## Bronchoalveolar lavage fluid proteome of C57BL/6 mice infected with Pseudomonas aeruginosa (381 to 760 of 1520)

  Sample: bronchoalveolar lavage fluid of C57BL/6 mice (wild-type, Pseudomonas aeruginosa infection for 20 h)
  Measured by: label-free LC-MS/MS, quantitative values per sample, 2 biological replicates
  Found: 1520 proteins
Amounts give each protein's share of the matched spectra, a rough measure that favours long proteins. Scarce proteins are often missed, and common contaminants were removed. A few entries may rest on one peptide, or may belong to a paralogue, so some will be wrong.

rank,gene,accession,protein,share (%),detected in
381,Ager,Q62151,Advanced glycosylation end product-specific receptor,0.034,2/2
382,Dars1,Q922B2,"Aspartate--tRNA ligase, cytoplasmic",0.034,2/2
383,Mup18,A2BIM8,Major urinary protein 18,0.034,2/2
384,Tmpo,Q61029,"Lamina-associated polypeptide 2, isoforms beta/delta/epsilon/gamma",0.034,2/2
385,Arpc5,Q9CPW4,Actin-related protein 2/3 complex subunit 5,0.034,2/2
386,Igkv12-41,P01635,Immunoglobulin kappa chain variable 12-41,0.032,2/2
387,Cd93,O89103,Complement component C1q receptor,0.032,2/2
388,Amy2a5,P00688,Pancreatic alpha-amylase 2a5,0.032,2/2
389,Ncl,P09405,Nucleolin,0.032,2/2
390,Spon1,Q8VCC9,Spondin-1,0.032,2/2
391,Copa,Q8CIE6,Coatomer subunit alpha,0.032,2/2
392,Nolc1,E9Q5C9,Nucleolar and coiled-body phosphoprotein 1,0.032,2/2
393,Ehd1,Q9WVK4,EH domain-containing protein 1,0.032,2/2
394,Pabpc1,P29341,Polyadenylate-binding protein 1,0.032,2/2
395,Gprc5a,Q8BHL4,Retinoic acid-induced protein 3,0.032,2/2
396,Atic,Q9CWJ9,Bifunctional purine biosynthesis protein ATIC,0.032,2/2
397,Idh2,P54071,"Isocitrate dehydrogenase [NADP], mitochondrial",0.032,2/2
398,P01801,P01801,Ig heavy chain V-III region J606,0.031,2/2
399,C8g,Q8VCG4,Complement component C8 gamma chain,0.031,2/2
400,Man1a1,P45700,"Mannosyl-oligosaccharide 1,2-alpha-mannosidase IA",0.031,2/2
401,Selenop,P70274,Selenoprotein P,0.031,2/2
402,Plxdc2,Q9DC11,Plexin domain-containing protein 2,0.031,2/2
403,Pla2g7,Q60963,Platelet-activating factor acetylhydrolase,0.031,2/2
404,Gpd1l,Q3ULJ0,Glycerol-3-phosphate dehydrogenase 1-like protein,0.031,2/2
405,P01747,P01747,Ig heavy chain V region 36-65,0.031,2/2
406,Il4i1,O09046,L-amino-acid oxidase,0.031,2/2
407,Ran,P62827,GTP-binding nuclear protein Ran,0.031,2/2
408,Bpnt1,Q9Z0S1,"3'(2'),5'-bisphosphate nucleotidase 1",0.031,2/2
409,Ctsz,Q9WUU7,Cathepsin Z,0.031,2/2
410,Ppp2r1a,Q76MZ3,Serine/threonine-protein phosphatase 2A 65 kDa regulatory subunit A alpha isoform,0.031,2/2
411,Cmpk1,Q9DBP5,UMP-CMP kinase,0.031,2/2
412,Fermt3,Q8K1B8,Fermitin family homolog 3,0.031,2/2
413,Ctss,O70370,Cathepsin S,0.031,2/2
414,Acly,Q91V92,ATP-citrate synthase,0.031,2/2
415,Vdac1,Q60932,Non-selective voltage-gated ion channel VDAC1,0.031,2/2
416,Alcam,Q61490,CD166 antigen,0.031,2/2
417,Atp6v1a,P50516,V-type proton ATPase catalytic subunit A,0.031,2/2
418,Cct5,P80316,T-complex protein 1 subunit epsilon,0.031,2/2
419,Mup2,P11589,Major urinary protein 2,0.031,2/2
420,Atp5f1a,Q03265,"ATP synthase F(1) complex subunit alpha, mitochondrial",0.031,2/2
421,Arf3,P61205,ADP-ribosylation factor 3,0.029,2/2
422,Igkv6-17,P01633,Immunoglobulin kappa chain variable 6-17,0.029,2/2
423,H2-Q7,P14429,"H-2 class I histocompatibility antigen, Q7 alpha chain",0.029,2/2
424,Csrp1,P97315,Cysteine and glycine-rich protein 1,0.029,2/2
425,Vwa5a,Q99KC8,von Willebrand factor A domain-containing protein 5A,0.029,2/2
426,Coro1c,Q9WUM4,Coronin-1C,0.029,2/2
427,Rrbp1,Q99PL5,Ribosome-binding protein 1,0.029,2/2
428,Apcs,P12246,Serum amyloid P-component,0.029,2/2
429,Ccl6,P27784,C-C motif chemokine 6,0.029,2/2
430,Wars1,P32921,"Tryptophan--tRNA ligase, cytoplasmic",0.029,2/2
431,Ctsg,P28293,Cathepsin G,0.029,2/2
432,Rps16,P14131,Small ribosomal subunit protein uS9,0.029,2/2
433,Nt5e,Q61503,5'-nucleotidase,0.029,2/2
434,Asah1,Q9WV54,Acid ceramidase,0.029,2/2
435,Tpm3,P21107,Tropomyosin alpha-3 chain,0.029,2/2
436,Ddx5,Q61656,Probable ATP-dependent RNA helicase DDX5,0.029,2/2
437,Vars1,Q9Z1Q9,Valine--tRNA ligase,0.029,2/2
438,Capza2,P47754,F-actin-capping protein subunit alpha-2,0.029,2/2
439,Calr,P14211,Calreticulin,0.029,2/2
440,Capza1,P47753,F-actin-capping protein subunit alpha-1,0.029,2/2
441,P18528,P18528,Ig heavy chain V region 6.96,0.028,2/2
442,Spr,Q64105,Sepiapterin reductase,0.028,2/2
443,Kpnb1,P70168,Importin subunit beta-1,0.028,2/2
444,Rpl4,Q9D8E6,Large ribosomal subunit protein uL4,0.028,2/2
445,Capzb,P47757,F-actin-capping protein subunit beta,0.028,2/2
446,Ca1,P13634,Carbonic anhydrase 1,0.028,2/2
447,Lmnb1,P14733,Lamin-B1,0.028,2/2
448,Cst3,P21460,Cystatin-C,0.028,2/2
449,Eif4a2,P10630,Eukaryotic initiation factor 4A-II,0.028,2/2
450,Lsp1,P19973,Lymphocyte-specific protein 1,0.028,2/2
451,Eno3,P21550,Beta-enolase,0.028,2/2
452,Naxe,Q8K4Z3,NAD(P)H-hydrate epimerase,0.028,2/2
453,Ckm,P07310,Creatine kinase M-type,0.028,2/2
454,Rap1b,Q99JI6,Ras-related protein Rap-1b,0.028,2/2
455,Fbl,P35550,rRNA 2'-O-methyltransferase fibrillarin,0.028,2/2
456,Kif5b,Q61768,Kinesin-1 heavy chain,0.028,2/2
457,Hnrnpm,Q9D0E1,Heterogeneous nuclear ribonucleoprotein M,0.028,2/2
458,Hmgb1,P63158,High mobility group protein B1,0.028,2/2
459,Cnn2,Q08093,Calponin-2,0.026,2/2
460,F9,P16294,Coagulation factor IX,0.026,2/2
461,Macroh2a1,Q9QZQ8,Core histone macro-H2A.1,0.026,2/2
462,Psap,Q61207,Prosaposin,0.026,2/2
463,Rpl7a,P12970,Large ribosomal subunit protein eL8,0.026,2/2
464,Cct4,P80315,T-complex protein 1 subunit delta,0.026,2/2
465,Sftpb,P50405,Pulmonary surfactant-associated protein B,0.026,2/2
466,Npm1,Q61937,Nucleophosmin,0.026,2/2
467,Dpp4,P28843,Dipeptidyl peptidase 4,0.026,2/2
468,Cxcl15,Q9WVL7,C-X-C motif chemokine 15,0.026,2/2
469,Eef1g,Q9D8N0,Elongation factor 1-gamma,0.026,2/2
470,Atp6v1b2,P62814,"V-type proton ATPase subunit B, brain isoform",0.026,2/2
471,Cbr1,P48758,Carbonyl reductase [NADPH] 1,0.026,2/2
472,P01666,P01666,Ig kappa chain V-III region PC 7183,0.025,2/2
473,Iglc2,P01844,Ig lambda-2 chain C region,0.025,2/2
474,Hspg2,Q05793,Basement membrane-specific heparan sulfate proteoglycan core protein,0.025,2/2
475,Esd,Q9R0P3,S-formylglutathione hydrolase,0.025,2/2
476,Gpx4,O70325,Phospholipid hydroperoxide glutathione peroxidase GPX4,0.025,2/2
477,C1qc,Q02105,Complement C1q subcomponent subunit C,0.025,2/2
478,Anpep,P97449,Aminopeptidase N,0.025,2/2
479,Psma6,Q9QUM9,Proteasome subunit alpha type-6,0.025,2/2
480,App,P12023,Amyloid-beta precursor protein,0.025,2/2
481,Blvra,Q9CY64,Biliverdin reductase A,0.025,2/2
482,Txnrd1,Q9JMH6,"Thioredoxin reductase 1, cytoplasmic",0.025,2/2
483,Aldh9a1,Q9JLJ2,4-trimethylaminobutyraldehyde dehydrogenase,0.025,2/2
484,Q91V76,Q91V76,Ester hydrolase C11orf54 homolog,0.025,2/2
485,Dcxr,Q91X52,L-xylulose reductase,0.025,2/2
486,Pfkl,P12382,"ATP-dependent 6-phosphofructokinase, liver type",0.025,2/2
487,Ccl9,P51670,C-C motif chemokine 9,0.025,2/2
488,Rap1a,P62835,Ras-related protein Rap-1A,0.025,2/2
489,Ptprf,A2A8L5,Receptor-type tyrosine-protein phosphatase F,0.025,2/2
490,H2-D1,P01899,"H-2 class I histocompatibility antigen, D-B alpha chain",0.023,1/2
491,P01638,P01638,Ig kappa chain V-V region L6,0.023,2/2
492,P03976,P03976,Ig kappa chain V-II region 17S29.1,0.023,2/2
493,Igkv9-120,P01639,Immunoglobulin kappa chain variable 9-120,0.023,2/2
494,Ighv1-62-3,P01754,Ig heavy chain V region 1-62-3,0.023,2/2
495,Adss2,P46664,Adenylosuccinate synthetase isozyme 2,0.023,2/2
496,Gnb2,P62880,Guanine nucleotide-binding protein G(I)/G(S)/G(T) subunit beta-2,0.023,2/2
497,Masp1,P98064,Mannan-binding lectin serine protease 1,0.023,2/2
498,sp.HBA.HUMAN.,sp.HBA.HUMAN.,,0.023,2/2
499,Ltbp4,Q8K4G1,Latent-transforming growth factor beta-binding protein 4,0.023,2/2
500,Usp5,P56399,Ubiquitin carboxyl-terminal hydrolase 5,0.023,2/2
501,Ppp1cb,P62141,Serine/threonine-protein phosphatase PP1-beta catalytic subunit,0.023,2/2
502,Ap2b1,Q9DBG3,AP-2 complex subunit beta,0.023,2/2
503,Cct2,P80314,T-complex protein 1 subunit beta,0.023,2/2
504,Lasp1,Q61792,LIM and SH3 domain protein 1,0.023,2/2
505,Krt20,Q9D312,"Keratin, type I cytoskeletal 20",0.023,2/2
506,Septin7,O55131,Septin-7,0.023,2/2
507,Ppp1ca,P62137,Serine/threonine-protein phosphatase PP1-alpha catalytic subunit,0.023,2/2
508,Rps6,P62754,Small ribosomal subunit protein eS6,0.023,2/2
509,A2ml1,Q3UU35,Alpha-2-macroglobulin-like protein 1,0.023,2/2
510,Psma7,Q9Z2U0,Proteasome subunit alpha type-7,0.023,2/2
511,Rps2,P25444,Small ribosomal subunit protein uS5,0.023,2/2
512,Srsf3,P84104,Serine/arginine-rich splicing factor 3,0.023,2/2
513,Psmd2,Q8VDM4,26S proteasome non-ATPase regulatory subunit 2,0.023,2/2
514,Tnc,Q80YX1,Tenascin,0.023,2/2
515,Dpp3,Q99KK7,Dipeptidyl peptidase 3,0.023,2/2
516,Rab35,Q6PHN9,Ras-related protein Rab-35,0.023,2/2
517,Pdia6,Q922R8,Protein disulfide-isomerase A6,0.023,2/2
518,Flnb,Q80X90,Filamin-B,0.023,2/2
519,Rab1a,P62821,Ras-related protein Rab-1A,0.023,2/2
520,Hmgn2,P09602,Non-histone chromosomal protein HMG-17,0.023,2/2
521,Diaph1,O08808,Protein diaphanous homolog 1,0.023,2/2
522,Clca1,Q9D7Z6,Calcium-activated chloride channel regulator 1,0.023,2/2
523,Rpl7,P14148,Large ribosomal subunit protein uL30,0.023,2/2
524,Fkbp4,P30416,Peptidyl-prolyl cis-trans isomerase FKBP4,0.023,2/2
525,P01631,P01631,Ig kappa chain V-II region 26-10,0.022,2/2
526,P18525,P18525,Ig heavy chain V region 5-84,0.022,2/2
527,Adsl,P54822,Adenylosuccinate lyase,0.022,2/2
528,Lcat,P16301,Phosphatidylcholine-sterol acyltransferase,0.022,2/2
529,Nop56,Q9D6Z1,Nucleolar protein 56,0.022,2/2
530,Cpq,Q9WVJ3,Carboxypeptidase Q,0.022,2/2
531,Park7,Q99LX0,Parkinson disease protein 7 homolog,0.022,2/2
532,Arhgef1,Q61210,Rho guanine nucleotide exchange factor 1,0.022,2/2
533,C1qb,P14106,Complement C1q subcomponent subunit B,0.022,2/2
534,Igfbp3,P47878,Insulin-like growth factor-binding protein 3,0.022,2/2
535,Rpl35,Q6ZWV7,Large ribosomal subunit protein uL29,0.022,2/2
536,Glo1,Q9CPU0,Lactoylglutathione lyase,0.022,2/2
537,Rab14,Q91V41,Ras-related protein Rab-14,0.022,2/2
538,Tpt1,P63028,Translationally-controlled tumor protein,0.022,2/2
539,Top2a,Q01320,DNA topoisomerase 2-alpha,0.022,2/2
540,Sparcl1,P70663,SPARC-like protein 1,0.022,2/2
541,Igfbp6,P47880,Insulin-like growth factor-binding protein 6,0.022,2/2
542,Alad,P10518,Delta-aminolevulinic acid dehydratase,0.022,2/2
543,Clec3b,P43025,Tetranectin,0.022,2/2
544,Paics,Q9DCL9,Bifunctional phosphoribosylaminoimidazole carboxylase/phosphoribosylaminoimidazole succinocarboxamide synthetase,0.022,2/2
545,Ide,Q9JHR7,Insulin-degrading enzyme,0.022,2/2
546,Cstb,Q62426,Cystatin-B,0.022,2/2
547,Psmb1,O09061,Proteasome subunit beta type-1,0.022,2/2
548,Sbds,P70122,Ribosome maturation protein SBDS,0.022,2/2
549,Ppib,P24369,Peptidyl-prolyl cis-trans isomerase B,0.022,2/2
550,Acsl1,P41216,Long-chain-fatty-acid--CoA ligase 1,0.022,2/2
551,Gnb1,P62874,Guanine nucleotide-binding protein G(I)/G(S)/G(T) subunit beta-1,0.022,2/2
552,Rhog,P84096,Rho-related GTP-binding protein RhoG,0.022,2/2
553,Ddt,O35215,D-dopachrome decarboxylase,0.022,2/2
554,Mdh2,P08249,"Malate dehydrogenase, mitochondrial",0.022,2/2
555,Scgb1a1,Q06318,Uteroglobin,0.022,2/2
556,Ppp3ca,P63328,Protein phosphatase 3 catalytic subunit alpha,0.022,2/2
557,Cpne1,Q8C166,Copine-1,0.022,2/2
558,Serbp1,Q9CY58,SERPINE1 mRNA-binding protein 1,0.022,2/2
559,Cotl1,Q9CQI6,Coactosin-like protein,0.022,2/2
560,Rsl1d1,Q8BVY0,Ribosomal L1 domain-containing protein 1,0.022,2/2
561,Cbr3,Q8K354,Carbonyl reductase [NADPH] 3,0.022,2/2
562,Rab1b,Q9D1G1,Ras-related protein Rab-1B,0.022,2/2
563,Ganab,Q8BHN3,Neutral alpha-glucosidase AB,0.022,2/2
564,Rnpep,Q8VCT3,Aminopeptidase B,0.022,2/2
565,Rps4x,P62702,Small ribosomal subunit protein eS4,0.022,2/2
566,Gsta1,P13745,Glutathione S-transferase A1,0.022,2/2
567,Stip1,Q60864,Stress-induced-phosphoprotein 1,0.022,2/2
568,Mthfd1,Q922D8,"C-1-tetrahydrofolate synthase, cytoplasmic",0.022,2/2
569,Glul,P15105,Glutamine synthetase,0.022,2/2
570,Arf4,P61750,ADP-ribosylation factor 4,0.02,2/2
571,Arf5,P84084,ADP-ribosylation factor 5,0.02,2/2
572,Ube2d3,P61079,Ubiquitin-conjugating enzyme E2 D3,0.02,2/2
573,P01644,P01644,Ig kappa chain V-V region HP R16.7,0.02,2/2
574,Saa1,P05366,Serum amyloid A-1 protein,0.02,2/2
575,Pepd,Q11136,Xaa-Pro dipeptidase,0.02,2/2
576,Uap1l1,Q3TW96,UDP-N-acetylhexosamine pyrophosphorylase-like protein 1,0.02,2/2
577,S100a8,P27005,Protein S100-A8,0.02,2/2
578,H2-K1,P01901,"H-2 class I histocompatibility antigen, K-B alpha chain",0.02,2/2
579,Col6a2,Q02788,Collagen alpha-2(VI) chain,0.02,2/2
580,Acin1,Q9JIX8,Apoptotic chromatin condensation inducer in the nucleus,0.02,2/2
581,Igkv5-48,P01642,Immunoglobulin kappa variable 5-48,0.02,2/2
582,Pon1,P52430,Serum paraoxonase/arylesterase 1,0.02,2/2
583,P01806,P01806,Ig heavy chain V region 441,0.02,2/2
584,Cenpv,Q9CXS4,Centromere protein V,0.02,2/2
585,Arpc3,Q9JM76,Actin-related protein 2/3 complex subunit 3,0.02,2/2
586,Hck,P08103,Tyrosine-protein kinase HCK,0.02,2/2
587,Rps8,P62242,Small ribosomal subunit protein eS8,0.02,2/2
588,Ptk7,Q8BKG3,Inactive tyrosine-protein kinase 7,0.02,2/2
589,Ppm1a,P49443,Protein phosphatase 1A,0.02,2/2
590,Asl,Q91YI0,Argininosuccinate lyase,0.02,2/2
591,Pdxk,Q8K183,Pyridoxal kinase,0.02,2/2
592,Psmb4,P99026,Proteasome subunit beta type-4,0.02,2/2
593,Niban1,Q3UW53,Protein Niban 1,0.02,2/2
594,Tst,P52196,Thiosulfate sulfurtransferase,0.02,2/2
595,Aldoc,P05063,Fructose-bisphosphate aldolase C,0.02,2/2
596,Cct6a,P80317,T-complex protein 1 subunit zeta,0.02,2/2
597,Rab8a,P55258,Ras-related protein Rab-8A,0.02,2/2
598,Xpo1,Q6P5F9,Exportin-1,0.02,2/2
599,Copb2,O55029,Coatomer subunit beta',0.02,2/2
600,Cd36,Q08857,Platelet glycoprotein 4,0.02,2/2
601,Ctsh,P49935,Pro-cathepsin H,0.02,2/2
602,Fmo3,P97501,Flavin-containing monooxygenase 3,0.02,2/2
603,Adh1,P00329,Alcohol dehydrogenase 1,0.02,2/2
604,Cct3,P80318,T-complex protein 1 subunit gamma,0.02,2/2
605,Cyp4b1,Q64462,Cytochrome P450 4B1,0.02,2/2
606,Aco2,Q99KI0,"Aconitate hydratase, mitochondrial",0.02,2/2
607,Fcn1,O70165,Ficolin-1,0.019,2/2
608,Ctbs,Q8R242,Di-N-acetylchitobiase,0.019,2/2
609,Saa2,P05367,Serum amyloid A-2 protein,0.019,2/2
610,P01654,P01654,Ig kappa chain V-III region PC 2880/PC 1229,0.019,2/2
611,Cab39,Q06138,Calcium-binding protein 39,0.019,2/2
612,Timp1,P12032,Metalloproteinase inhibitor 1,0.019,2/2
613,Arhgap1,Q5FWK3,Rho GTPase-activating protein 1,0.019,2/2
614,Psma3,O70435,Proteasome subunit alpha type-3,0.019,2/2
615,Crip2,Q9DCT8,Cysteine-rich protein 2,0.019,2/2
616,Aars1,Q8BGQ7,"Alanine--tRNA ligase, cytoplasmic",0.019,2/2
617,P01750,P01750,Ig heavy chain V region 102,0.019,2/2
618,Blmh,Q8R016,Bleomycin hydrolase,0.019,2/2
619,P01660,P01660,Ig kappa chain V-III region PC 3741/TEPC 111,0.019,2/2
620,Rpl3,P27659,Large ribosomal subunit protein uL3,0.019,2/2
621,Fabp5,Q05816,Fatty acid-binding protein 5,0.019,2/2
622,Eif3b,Q8JZQ9,Eukaryotic translation initiation factor 3 subunit B,0.019,2/2
623,Pnkp,Q9JLV6,Bifunctional polynucleotide phosphatase/kinase,0.019,2/2
624,Capg,P24452,Macrophage-capping protein,0.019,2/2
625,Psmd11,Q8BG32,26S proteasome non-ATPase regulatory subunit 11,0.019,2/2
626,Hspb1,P14602,Heat shock protein beta-1,0.019,2/2
627,Prtn3,Q61096,Myeloblastin,0.019,2/2
628,Zyx,Q62523,Zyxin,0.019,2/2
629,Pebp1,P70296,Phosphatidylethanolamine-binding protein 1,0.019,2/2
630,Rbbp9,O88851,Serine hydrolase RBBP9,0.019,2/2
631,Rpl24,Q8BP67,Large ribosomal subunit protein eL24,0.019,2/2
632,Ncf4,P97369,Neutrophil cytosol factor 4,0.019,2/2
633,Rps18,P62270,Small ribosomal subunit protein uS13,0.018,2/2
634,Glud1,P26443,"Glutamate dehydrogenase 1, mitochondrial",0.018,2/2
635,Eef1d,P57776,Elongation factor 1-delta,0.018,2/2
636,Mapk3,Q63844,Mitogen-activated protein kinase 3,0.018,2/2
637,Atp1a1,Q8VDN2,Sodium/potassium-transporting ATPase subunit alpha-1,0.018,2/2
638,Reg3g,O09049,Regenerating islet-derived protein 3-gamma,0.018,2/2
639,Cyp2a5,P20852,Cytochrome P450 2A5,0.018,2/2
640,Hnrnpu,Q8VEK3,Heterogeneous nuclear ribonucleoprotein U,0.018,2/2
641,Gstm5,P48774,Glutathione S-transferase Mu 5,0.018,1/2
642,sp.CATD.HUMAN.,sp.CATD.HUMAN.,,0.017,2/2
643,Jchain,P01592,Immunoglobulin J chain,0.017,2/2
644,Gp1ba,O35930,Platelet glycoprotein Ib alpha chain,0.017,2/2
645,Vcam1,P29533,Vascular cell adhesion protein 1,0.017,2/2
646,Saa4,P31532,Serum amyloid A-4 protein,0.017,2/2
647,Thbs4,Q9Z1T2,Thrombospondin-4,0.017,2/2
648,Abhd14b,Q8VCR7,Putative protein-lysine deacylase ABHD14B,0.017,2/2
649,Got2,P05202,"Aspartate aminotransferase, mitochondrial",0.017,2/2
650,Olfm4,Q3UZZ4,Olfactomedin-4,0.017,2/2
651,Flt4,P35917,Vascular endothelial growth factor receptor 3,0.017,2/2
652,Akr1c18,Q8K023,Aldo-keto reductase family 1 member C18,0.017,2/2
653,Ggh,Q9Z0L8,Gamma-glutamyl hydrolase,0.017,2/2
654,Gstt3,Q99L20,Glutathione S-transferase theta-3,0.017,2/2
655,Ogn,Q62000,Mimecan,0.017,2/2
656,Stxbp2,Q64324,Syntaxin-binding protein 2,0.017,2/2
657,Smc1b,Q920F6,Structural maintenance of chromosomes protein 1B,0.017,2/2
658,Psmc6,P62334,26S proteasome regulatory subunit 10B,0.017,2/2
659,Crp,P14847,C-reactive protein,0.017,2/2
660,Syk,P48025,Tyrosine-protein kinase SYK,0.017,2/2
661,Khsrp,Q3U0V1,Far upstream element-binding protein 2,0.017,2/2
662,Ap1b1,O35643,AP-1 complex subunit beta-1,0.017,2/2
663,Me1,P06801,NADP-dependent malic enzyme,0.017,2/2
664,Ahsa1,Q8BK64,Activator of 90 kDa heat shock protein ATPase homolog 1,0.017,2/2
665,Bpgm,P15327,Bisphosphoglycerate mutase,0.017,2/2
666,Rab5b,P61021,Ras-related protein Rab-5B,0.017,2/2
667,Adh5,P28474,Alcohol dehydrogenase class-3,0.017,2/2
668,Hnrnpa3,Q8BG05,Heterogeneous nuclear ribonucleoprotein A3,0.017,2/2
669,Lamp2,P17047,Lysosome-associated membrane glycoprotein 2,0.017,2/2
670,Cybb,Q61093,NADPH oxidase 2,0.017,2/2
671,Nans,Q99J77,N-acetylneuraminate-9-phosphate synthase,0.017,2/2
672,Hnrnpab,Q99020,Heterogeneous nuclear ribonucleoprotein A/B,0.017,2/2
673,Ak1,Q9R0Y5,Adenylate kinase isoenzyme 1,0.017,2/2
674,Hnrnpd,Q60668,Heterogeneous nuclear ribonucleoprotein D0,0.017,2/2
675,Pitpna,P53810,Phosphatidylinositol transfer protein alpha isoform,0.017,2/2
676,B2m,P01887,Beta-2-microglobulin,0.017,2/2
677,Psmb8,P28063,Proteasome subunit beta type-8,0.017,2/2
678,Niban2,Q8R1F1,Protein Niban 2,0.017,2/2
679,Slc25a5,P51881,ADP/ATP translocase 2,0.017,2/2
680,Ddx3x,Q62167,ATP-dependent RNA helicase DDX3X,0.017,2/2
681,Hnrnpk,P61979,Heterogeneous nuclear ribonucleoprotein K,0.017,2/2
682,Gmfg,Q9ERL7,Glia maturation factor gamma,0.017,2/2
683,Ddx17,Q501J6,Probable ATP-dependent RNA helicase DDX17,0.017,2/2
684,Ank1,Q02357,Ankyrin-1,0.017,2/2
685,Hspa1b,P17879,Heat shock 70 kDa protein 1B,0.017,1/2
686,Ephx1,Q9D379,Epoxide hydrolase 1,0.017,1/2
687,P01629,P01629,Ig kappa chain V-II region 2S1.3,0.015,2/2
688,Vwf,Q8CIZ8,von Willebrand factor,0.015,2/2
689,P01647,P01647,Ig kappa chain V-V region HP 124E1,0.015,2/2
690,Fkbp1a,P26883,Peptidyl-prolyl cis-trans isomerase FKBP1A,0.015,2/2
691,H6pd,Q8CFX1,GDH/6PGL endoplasmic bifunctional protein,0.015,2/2
692,Ctsa,P16675,Lysosomal protective protein,0.015,2/2
693,Isyna1,Q9JHU9,Inositol-3-phosphate synthase 1,0.015,2/2
694,Minpp1,Q9Z2L6,Multiple inositol polyphosphate phosphatase 1,0.015,2/2
695,Mbl2,P41317,Mannose-binding protein C,0.015,2/2
696,Lyve1,Q8BHC0,Lymphatic vessel endothelial hyaluronic acid receptor 1,0.015,2/2
697,B4galnt1,Q09200,"Beta-1,4 N-acetylgalactosaminyltransferase 1",0.015,2/2
698,Dpep2,Q8C255,Dipeptidase 2,0.015,2/2
699,Ilk,O55222,Scaffold protein ILK,0.015,2/2
700,Fth1,P09528,Ferritin heavy chain,0.015,2/2
701,Scrn2,Q8VCA8,Secernin-2,0.015,2/2
702,Eif3a,P23116,Eukaryotic translation initiation factor 3 subunit A,0.015,2/2
703,Gnai2,P08752,Guanine nucleotide-binding protein G(i) subunit alpha-2,0.015,2/2
704,Erap1,Q9EQH2,Endoplasmic reticulum aminopeptidase 1,0.015,2/2
705,Pdlim1,O70400,PDZ and LIM domain protein 1,0.015,2/2
706,Psmd12,Q9D8W5,26S proteasome non-ATPase regulatory subunit 12,0.015,2/2
707,Adss1,P28650,Adenylosuccinate synthetase isozyme 1,0.015,2/2
708,sp.SPA.STAA8,sp.SPA.STAA8,,0.015,2/2
709,Akr1e2,Q9DCT1,"1,5-anhydro-D-fructose reductase",0.015,2/2
710,Ruvbl1,P60122,RuvB-like 1,0.015,2/2
711,Ear1,P97426,Eosinophil cationic protein 1,0.015,2/2
712,Vps35,Q9EQH3,Vacuolar protein sorting-associated protein 35,0.015,2/2
713,Hk1,P17710,Hexokinase-1,0.015,2/2
714,Cyfip1,Q7TMB8,Cytoplasmic FMR1-interacting protein 1,0.015,2/2
715,Myl12b,Q3THE2,Myosin regulatory light chain 12B,0.015,2/2
716,Hspa4l,P48722,Heat shock 70 kDa protein 4L,0.015,2/2
717,Mybbp1a,Q7TPV4,Myb-binding protein 1A,0.015,2/2
718,Hexb,P20060,Beta-hexosaminidase subunit beta,0.015,2/2
719,Nrdc,Q8BHG1,Nardilysin,0.015,2/2
720,Snu13,Q9D0T1,NHP2-like protein 1,0.015,2/2
721,Acot1,O55137,Acyl-coenzyme A thioesterase 1,0.015,2/2
722,Srrm2,Q8BTI8,Serine/arginine repetitive matrix protein 2,0.015,2/2
723,Ugp2,Q91ZJ5,UTP--glucose-1-phosphate uridylyltransferase,0.015,2/2
724,Cct7,P80313,T-complex protein 1 subunit eta,0.015,2/2
725,Sars1,P26638,"Serine--tRNA ligase, cytoplasmic",0.015,2/2
726,Acadl,P51174,"Long-chain specific acyl-CoA dehydrogenase, mitochondrial",0.015,2/2
727,Tubb1,A2AQ07,Tubulin beta-1 chain,0.014,1/2
728,Mrc2,Q64449,C-type mannose receptor 2,0.014,2/2
729,Ptma,P26350,Prothymosin alpha,0.014,2/2
730,Ptms,Q9D0J8,Parathymosin,0.014,2/2
731,S100a11,P50543,Protein S100-A11,0.014,2/2
732,Ostf1,Q62422,Osteoclast-stimulating factor 1,0.014,2/2
733,Ipo5,Q8BKC5,Importin-5,0.014,2/2
734,Gstt1,Q64471,Glutathione S-transferase theta-1,0.014,2/2
735,Iglc3,P01845,Ig lambda-3 chain C region,0.014,2/2
736,Gss,P51855,Glutathione synthetase,0.014,2/2
737,Igfbp2,P47877,Insulin-like growth factor-binding protein 2,0.014,2/2
738,Serpina7,P61939,Thyroxine-binding globulin,0.014,2/2
739,Mapkapk2,P49138,MAP kinase-activated protein kinase 2,0.014,2/2
740,Pgm3,Q9CYR6,Phosphoacetylglucosamine mutase,0.014,2/2
741,Tbcb,Q9D1E6,Tubulin-folding cofactor B,0.014,2/2
742,B4galt1,P15535,"Beta-1,4-galactosyltransferase 1",0.014,2/2
743,Mpc1,P63030,Mitochondrial pyruvate carrier 1,0.014,2/2
744,Btd,Q8CIF4,Biotinidase,0.014,2/2
745,Gbe1,Q9D6Y9,"1,4-alpha-glucan-branching enzyme",0.014,2/2
746,Cavin2,Q63918,Caveolae-associated protein 2,0.014,2/2
747,H2az2,Q3THW5,Histone H2A.V,0.014,2/2
748,Ranbp1,P34022,Ran-specific GTPase-activating protein,0.014,2/2
749,Gusb,P12265,Beta-glucuronidase,0.014,2/2
750,Hint1,P70349,Adenosine 5'-monophosphoramidase HINT1,0.014,2/2
751,Coro1b,Q9WUM3,Coronin-1B,0.014,2/2
752,Pdia4,P08003,Protein disulfide-isomerase A4,0.014,2/2
753,Rpl31,P62900,Large ribosomal subunit protein eL31,0.014,2/2
754,Psmb3,Q9R1P1,Proteasome subunit beta type-3,0.014,2/2
755,Hnrnpa1,P49312,Heterogeneous nuclear ribonucleoprotein A1,0.014,2/2
756,Rps14,P62264,Small ribosomal subunit protein uS11,0.014,2/2
757,Alox15,P39654,Polyunsaturated fatty acid lipoxygenase ALOX15,0.014,2/2
758,Rps19,Q9CZX8,Small ribosomal subunit protein eS19,0.014,2/2
759,Gmfb,Q9CQI3,Glia maturation factor beta,0.014,2/2
760,Nebl,Q9DC07,LIM zinc-binding domain-containing Nebulette,0.014,2/2